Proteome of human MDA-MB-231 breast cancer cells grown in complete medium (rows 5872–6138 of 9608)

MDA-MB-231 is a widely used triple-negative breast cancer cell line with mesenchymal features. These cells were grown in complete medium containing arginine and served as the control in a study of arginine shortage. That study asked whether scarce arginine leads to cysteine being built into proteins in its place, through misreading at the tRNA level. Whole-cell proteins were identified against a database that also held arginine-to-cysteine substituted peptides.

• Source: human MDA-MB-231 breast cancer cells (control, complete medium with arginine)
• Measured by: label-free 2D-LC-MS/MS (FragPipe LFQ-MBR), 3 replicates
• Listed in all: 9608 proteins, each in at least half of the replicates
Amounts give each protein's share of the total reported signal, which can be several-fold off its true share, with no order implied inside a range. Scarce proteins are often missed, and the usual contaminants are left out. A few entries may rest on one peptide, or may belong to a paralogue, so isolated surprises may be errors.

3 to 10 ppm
Activin receptor type-1 (ACVR1) [Q04771]; N(4)-(beta-N-acetylglucosaminyl)-L-asparaginase (AGA) [P20933]; Protein argonaute-1 (AGO1) [Q9UL18]; Protein argonaute-3 (AGO3) [Q9H9G7]; A-kinase anchor protein 11 (AKAP11) [Q9UKA4]; Dolichyl pyrophosphate Man9GlcNAc2 alpha-1,3-glucosyltransferase (ALG6) [Q9Y672]; N-acetylglucosamine-6-phosphate deacetylase (AMDHD2) [Q9Y303]; Ankyrin-1 (ANK1) [P16157]; Ankyrin repeat domain-containing protein 11 (ANKRD11) [Q6UB99]; AP-3 complex subunit mu-2 (AP3M2) [P53677]; AP-3 complex subunit sigma-2 (AP3S2) [P59780]; AP-4 complex subunit mu-1 (AP4M1) [O00189]; Brefeldin A-inhibited guanine nucleotide-exchange protein 3 (ARFGEF3) [Q5TH69]; Rho GTPase-activating protein 39 (ARHGAP39) [Q9C0H5]; Rho guanine nucleotide exchange factor 16 (ARHGEF16) [Q5VV41]; Rho guanine nucleotide exchange factor 17 (ARHGEF17) [Q96PE2]; ARL14 effector protein (ARL14EP) [Q8N8R7]; Aryl hydrocarbon receptor nuclear translocator (ARNT) [P27540]; Histone chaperone ASF1B (ASF1B) [Q9NVP2]; Beclin 1-associated autophagy-related key regulator (ATG14) [Q6ZNE5]; Cysteine protease ATG4B (ATG4B) [Q9Y4P1]; Cysteine protease ATG4C (ATG4C) [Q96DT6]; V-type proton ATPase subunit d 2 (ATP6V0D2) [Q8N8Y2]; BAG family molecular chaperone regulator 1 (BAG1) [Q99933]; Bcl-2 homologous antagonist/killer (BAK1) [Q16611].
Ubiquitin carboxyl-terminal hydrolase BAP1 (BAP1) [Q92560]; Branched-chain alpha-ketoacid dehydrogenase kinase (BCKDK) [O14874]; Bcl-2-like protein 12 (BCL2L12) [Q9HB09]; B-cell CLL/lymphoma 7 protein family member A (BCL7A) [Q4VC05]; Dehydrogenase/reductase SDR family member 6 (BDH2) [Q9BUT1]; BCL2/adenovirus E1B 19 kDa protein-interacting protein 3 (BNIP3) [Q12983]; BLOC-1-related complex subunit 6 (BORCS6) [Q96GS4]; Protein BRICK1 (BRK1) [Q8WUW1]; UPF0711 protein C18orf21 (C18orf21) [Q32NC0]; C2 domain-containing protein 2 (C2CD2) [Q9Y426]; Guanine nucleotide exchange factor C9orf72 (C9orf72) [Q96LT7]; Calcium/calmodulin-dependent protein kinase type 1D (CAMK1D) [Q8IU85]; Chromobox protein homolog 6 (CBX6) [O95503]; Cyclin-Y-like protein 1 (CCNYL1) [Q8N7R7]; CD81 antigen (CD81) [P60033]; Mitochondrial tRNA methylthiotransferase CDK5RAP1 (CDK5RAP1) [Q96SZ6]; Centromere protein U (CENPU) [Q71F23]; Chondroitin sulfate glucuronyltransferase (CHPF2) [Q9P2E5]; Cytosolic iron-sulfur assembly component 3 (CIAO3) [Q9H6Q4]; CLK4-associating serine/arginine rich protein (CLASRP) [Q8N2M8]; Claudin-4 (CLDN4) [O14493]; Protein CLEC16A (CLEC16A) [Q2KHT3]; Calmin (CLMN) [Q96JQ2]; Metal transporter CNNM4 (CNNM4) [Q6P4Q7]; COMM domain-containing protein 6 (COMMD6) [Q7Z4G1].
Cytochrome c oxidase assembly protein COX11, mitochondrial (COX11) [Q9Y6N1]; Cytoplasmic polyadenylation element-binding protein 4 (CPEB4) [Q17RY0]; Carbamoyl-phosphate synthase [ammonia], mitochondrial (CPS1) [P31327]; CREB-binding protein (CREBBP) [Q92793]; CBP80/20-dependent translation initiation factor (CTIF) [O43310]; Cytohesin-2 (CYTH2) [Q99418]; DDB1- and CUL4-associated factor 11 (DCAF11) [Q8TEB1]; Diacylglycerol kinase theta (DGKQ) [P52824]; Probable ATP-dependent RNA helicase DHX40 (DHX40) [Q8IX18]; Distal membrane-arm assembly complex protein 2 (DMAC2) [Q9NW81]; DmX-like protein 2 (DMXL2) [Q8TDJ6]; DnaJ homolog subfamily C member 25 (DNAJC25) [Q9H1X3]; Diphthine--ammonia ligase (DPH6) [Q7L8W6]; Dihydropyrimidinase-related protein 4 (DPYSL4) [O14531]; Dual specificity protein phosphatase 4 (DUSP4) [Q13115]; Segment polarity protein dishevelled homolog DVL-1 (DVL1) [O14640]; E2F-associated phosphoprotein (EAPP) [Q56P03]; EF-hand calcium-binding domain-containing protein 14 (EFCAB14) [O75071]; EF-hand domain-containing protein D1 (EFHD1) [Q9BUP0]; Eukaryotic translation initiation factor 2-alpha kinase 1 (EIF2AK1) [Q9BQI3]; ENST00000225410.4; ENST00000263200.10; ENST00000271877.7; ENST00000286332.5; ENST00000304516.7.
ENST00000309794.11; ENST00000330777.4; ENST00000335102.5; ENST00000353904.2; ENST00000356257.4; ENST00000360861.3; ENST00000366855.6; ENST00000371191.1; ENST00000399302.2; ENST00000408019.1; ENST00000431231.2; ENST00000436586.2; ENST00000439660.2; ENST00000453949.2; ENST00000514708.1; Band 4.1-like protein 1 (EPB41L1) [Q9H4G0]; Band 4.1-like protein 5 (EPB41L5) [Q9HCM4]; DNA excision repair protein ERCC-6 (ERCC6) [Q03468]; Steroid hormone receptor ERR1 (ESRRA) [P11474]; Protein FAM221A (FAM221A) [A4D161]; F-box/LRR-repeat protein 17 (FBXL17) [Q9UF56]; Fibroblast growth factor receptor 1 (FGFR1) [P11362]; FHF complex subunit HOOK-interacting protein 1B (FHIP1B) [Q8N612]; Peptidyl-prolyl cis-trans isomerase FKBP7 (FKBP7) [Q9Y680]; Formin-1 (FMN1) [Q68DA7].
Forkhead box protein P4 (FOXP4) [Q8IVH2]; Fucose-1-phosphate guanylyltransferase (FPGT) [O14772]; Granule associated Rac and RHOG effector protein 1 (GARRE1) [O15063]; Grancalcin (GCA) [P28676]; 2-amino-3-ketobutyrate coenzyme A ligase, mitochondrial (GCAT) [O75600]; Glycerophosphodiester phosphodiesterase 1 (GDE1) [Q9NZC3]; GEM-interacting protein (GMIP) [Q9P107]; Guanine nucleotide-binding protein subunit alpha-15 (GNA15) [P30679]; GPN-loop GTPase 3 (GPN3) [Q9UHW5]; G2 and S phase-expressed protein 1 (GTSE1) [Q9NYZ3]; Very-long-chain (3R)-3-hydroxyacyl-CoA dehydratase 1 (HACD1) [B0YJ81]; Biotin--protein ligase (HLCS) [P50747]; BLOC-3 complex member HPS1 (HPS1) [Q92902]; Heat shock-related 70 kDa protein 2 (HSPA2) [P54652]; Inhibitor of Bruton tyrosine kinase (IBTK) [Q9P2D0]; Interferon-related developmental regulator 1 (IFRD1) [O00458]; Intraflagellar transport protein 81 homolog (IFT81) [Q8WYA0]; Immunoglobulin superfamily member 8 (IGSF8) [Q969P0]; Interleukin-6 receptor subunit beta (IL6ST) [P40189]; Inositol hexakisphosphate kinase 1 (IP6K1) [Q92551]; Integrin beta-5 (ITGB5) [P18084]; KN motif and ankyrin repeat domain-containing protein 1 (KANK1) [Q14678]; Kelch repeat and BTB domain-containing protein 4 (KBTBD4) [Q9NVX7]; Kelch-like protein 36 (KLHL36) [Q8N4N3]; Lethal(3)malignant brain tumor-like protein 2 (L3MBTL2) [Q969R5].
Linker for activation of T-cells family member 2 (LAT2) [Q9GZY6]; tRNA wybutosine-synthesizing protein 4 (LCMT2) [O60294]; Low density lipoprotein receptor adapter protein 1 (LDLRAP1) [Q5SW96]; LETM1 domain-containing protein 1 (LETMD1) [Q6P1Q0]; Protein lin-9 homolog (LIN9) [Q5TKA1]; G-protein coupled receptor-associated protein LMBRD2 (LMBRD2) [Q68DH5]; Lysyl oxidase homolog 4 (LOXL4) [Q96JB6]; Low-density lipoprotein receptor-related protein 8 (LRP8) [Q14114]; Leucine-rich repeat-containing protein 41 (LRRC41) [Q15345]; Volume-regulated anion channel subunit LRRC8D (LRRC8D) [Q7L1W4]; Mediator of RNA polymerase II transcription subunit 10 (MED10) [Q9BTT4]; Mediator of RNA polymerase II transcription subunit 26 (MED26) [O95402]; tRNA N(3)-cytidine methyltransferase METTL2A (METTL2A) [Q96IZ6]; Alpha-1,3-mannosyl-glycoprotein 4-beta-N-acetylglucosaminyltransferase B (MGAT4B) [Q9UQ53]; Cobalamin trafficking protein CblD (MMADHC) [Q9H3L0]; Protein MMS22-like (MMS22L) [Q6ZRQ5]; Transcription termination factor 4, mitochondrial (MTERF4) [Q7Z6M4]; Mitochondrial fission regulator 1 (MTFR1) [Q15390]; NAD kinase (NADK) [O95544]; Neuron navigator 2 (NAV2) [Q8IVL1]; Nuclear receptor coactivator 3 (NCOA3) [Q9Y6Q9]; NADH dehydrogenase (ubiquinone) complex I, assembly factor 6 (NDUFAF6) [Q330K2]; Enhancer of filamentation 1 (NEDD9) [Q14511]; Serine/threonine-protein kinase Nek1 (NEK1) [Q96PY6]; Serine/threonine-protein kinase Nek6 (NEK6) [Q9HC98].
NK-tumor recognition protein (NKTR) [P30414]; NmrA-like family domain-containing protein 1 (NMRAL1) [Q9HBL8]; Protein FAN (NSMAF) [Q92636]; Outer dense fiber protein 2 (ODF2) [Q5BJF6]; 2-oxoglutarate and iron-dependent oxygenase domain-containing protein 3 (OGFOD3) [Q6PK18]; Protein Mis18-beta (OIP5) [O43482]; Metalloendopeptidase OMA1, mitochondrial (OMA1) [Q96E52]; ORM1-like protein 3 (ORMDL3) [Q8N138]; Oxysterol-binding protein-related protein 1 (OSBPL1A) [Q9BXW6]; Oxysterol-binding protein-related protein 6 (OSBPL6) [Q9BZF3]; ATPase PAAT (PAAT) [Q9H8K7]; Pericentrin (PCNT) [O95613]; [Pyruvate dehydrogenase (acetyl-transferring)] kinase isozyme 1, mitochondrial (PDK1) [Q15118]; Protein PET100 homolog, mitochondrial (PET100) [P0DJ07]; Phagosome assembly factor 1 (PHAF1) [Q9BSU1]; PHD finger protein 10 (PHF10) [Q8WUB8]; Progesterone-induced-blocking factor 1 (PIBF1) [Q8WXW3]; E3 ubiquitin-protein ligase Praja-2 (PJA2) [O43164]; Pleckstrin homology domain-containing family G member 3 (PLEKHG3) [A1L390]; Phorbol-12-myristate-13-acetate-induced protein 1 (PMAIP1) [Q13794]; PMS1 protein homolog 1 (PMS1) [P54277]; POC1 centriolar protein homolog A (POC1A) [Q8NBT0]; DNA-directed RNA polymerase II subunit RPB11-a (POLR2J) [P52435]; Protein O-mannose kinase (POMK) [Q9H5K3]; Serum paraoxonase/arylesterase 2 (PON2) [Q15165].
RING-type E3 ubiquitin-protein ligase PPIL2 (PPIL2) [Q13356]; Protein phosphatase 1E (PPM1E) [Q8WY54]; Protein phosphatase 1 regulatory subunit 35 (PPP1R35) [Q8TAP8]; Serine/threonine-protein phosphatase 2A regulatory subunit B'' subunit alpha (PPP2R3A) [Q06190]; Protein phosphatase PTC7 homolog (PPTC7) [Q8NI37]; cAMP-dependent protein kinase type II-beta regulatory subunit (PRKAR2B) [P31323]; Protein arginine N-methyltransferase 6 (PRMT6) [Q96LA8]; Protein PRR14L (PRR14L) [Q5THK1]; Glycogen phosphorylase, muscle form (PYGM) [P11217]; Glutamyl-tRNA(Gln) amidotransferase subunit A, mitochondrial (QRSL1) [Q9H0R6]; R3HDM4; Cell cycle checkpoint protein RAD17 (RAD17) [O75943]; Ras-specific guanine nucleotide-releasing factor RalGPS2 (RALGPS2) [Q86X27]; Ran-binding protein 6 (RANBP6) [O60518]; RNA-binding protein 45 (RBM45) [Q8IUH3]; RNA-binding protein 4B (RBM4B) [Q9BQ04]; Reticulophagy regulator 2 (RETREG2) [Q8NC44]; Ral guanine nucleotide dissociation stimulator-like 2 (RGL2) [O15211]; Regulator of G-protein signaling 3 (RGS3) [P49796]; Rhomboid-related protein 4 (RHBDD1) [Q8TEB9]; Rho-related GTP-binding protein RhoB (RHOB) [P62745]; Rhophilin-2 (RHPN2) [Q8IUC4]; GTP-binding protein Rit1 (RIT1) [Q92963]; RNA-binding region-containing protein 3 (RNPC3) [Q96LT9]; Large ribosomal subunit protein eL37 (RPL37) [P61927].
Protein RUFY3 (RUFY3) [Q7L099]; AP-4 complex accessory subunit RUSC2 (RUSC2) [Q8N2Y8]; Stearoyl-CoA desaturase (SCD) [O00767]; Serologically defined colon cancer antigen 8 (SDCCAG8) [Q86SQ7]; Succinate dehydrogenase [ubiquinone] cytochrome b small subunit, mitochondrial (SDHD) [O14521]; Semaphorin-7A (SEMA7A) [O75326]; Histone-lysine N-methyltransferase SETD1A (SETD1A) [O15047]; Seizure 6-like protein 2 (SEZ6L2) [Q6UXD5]; SH2 domain-containing protein 3A (SH2D3A) [Q9BRG2]; E3 ubiquitin-protein ligase SH3RF1 (SH3RF1) [Q7Z6J0]; Signal-induced proliferation-associated 1-like protein 1 (SIPA1L1) [O43166]; Solute carrier family 12 member 6 (SLC12A6) [Q9UHW9]; Solute carrier family 12 member 7 (SLC12A7) [Q9Y666]; Monocarboxylate transporter 2 (SLC16A7) [O60669]; Mitochondrial nicotinamide adenine dinucleotide transporter SLC25A51 (SLC25A51) [Q9H1U9]; Zinc transporter ZIP3 (SLC39A3) [Q9BRY0]; Mothers against decapentaplegic homolog 1 (SMAD1) [Q15797]; Sorting nexin-16 (SNX16) [P57768]; VPS10 domain-containing receptor SorCS2 (SORCS2) [Q96PQ0]; Sortilin-related receptor (SORL1) [Q92673]; Transcription factor SOX-9 (SOX9) [P48436]; Transcription factor Sp2 (SP2) [Q02086]; Serine/threonine-protein kinase 35 (STK35) [Q8TDR2]; Sin3 histone deacetylase corepressor complex component SDS3 (SUDS3) [Q9H7L9]; Rho GTPase-activating protein SYDE1 (SYDE1) [Q6ZW31].
Protein SYS1 homolog (SYS1) [Q8N2H4]; TAF6-like RNA polymerase II p300/CBP-associated factor-associated factor 65 kDa subunit 6L (TAF6L) [Q9Y6J9]; Deoxyribonuclease TATDN3 (TATDN3) [Q17R31]; Ribosome quality control complex subunit TCF25 (TCF25) [Q9BQ70]; Protein TEX261 (TEX261) [Q6UWH6]; Mitochondrial import inner membrane translocase subunit Tim8 A (TIMM8A) [O60220]; Mitochondrial import inner membrane translocase subunit Tim8 B (TIMM8B) [Q9Y5J9]; Tight junction protein 1 (TJP1) [Q07157]; Transmembrane protein 201 (TMEM201) [Q5SNT2]; Transmembrane protein 223 (TMEM223) [A0PJW6]; Thioredoxin-related transmembrane protein 4 (TMX4) [Q9H1E5]; Tubulin polymerization-promoting protein (TPPP) [O94811]; Taperin (TPRN) [Q4KMQ1]; E3 ubiquitin-protein ligase TRAF7 (TRAF7) [Q6Q0C0]; Translocating chain-associated membrane protein 1 (TRAM1) [Q15629]; E3 ubiquitin-protein ligase TRIM11 (TRIM11) [Q96F44]; Alpha-tocopherol transfer protein-like (TTPAL) [Q9BTX7]; Tubulin epsilon chain (TUBE1) [Q9UJT0]; Ubiquitin-associated domain-containing protein 2 (UBAC2) [Q8NBM4]; Ubiquitin-like protein 7 (UBL7) [Q96S82]; E3 ubiquitin-protein ligase UBR3 (UBR3) [Q6ZT12]; Ceramide glucosyltransferase (UGCG) [Q16739]; RING finger protein unkempt homolog (UNK) [Q9C0B0]; Vesicle-associated membrane protein 4 (VAMP4) [O75379]; Vacuolar ATPase assembly protein VMA12 (VMA12) [Q8N511].
Vacuolar protein sorting-associated protein 37C (VPS37C) [A5D8V6]; Serine/threonine-protein kinase VRK2 (VRK2) [Q86Y07]; WD repeat and coiled-coil-containing protein (WDCP) [Q9H6R7]; WD repeat-containing protein 20 (WDR20) [Q8TBZ3]; tRNA (guanine-N(7)-)-methyltransferase non-catalytic subunit WDR4 (WDR4) [P57081]; WD repeat, SAM and U-box domain-containing protein 1 (WDSUB1) [Q8N9V3]; Protein WWC2 (WWC2) [Q6AWC2]; WW domain-containing oxidoreductase (WWOX) [Q9NZC7]; Zinc finger CCHC domain-containing protein 7 (ZCCHC7) [Q8N3Z6]; Palmitoyltransferase ZDHHC6 (ZDHHC6) [Q9H6R6]; Zinc finger FYVE domain-containing protein 1 (ZFYVE1) [Q9HBF4]; Zinc finger protein 668 (ZNF668) [Q96K58]; Zinc finger protein 697 (ZNF697) [Q5TEC3]; Zinc finger protein 768 (ZNF768) [Q9H5H4]; Zinc-regulated GTPase metalloprotein activator 1B (ZNG1B) [Q8IUF1]; Zinc finger and SCAN domain-containing protein 29 (ZSCAN29) [Q8IWY8]; Zinc finger SWIM domain-containing protein 8 (ZSWIM8) [A7E2V4].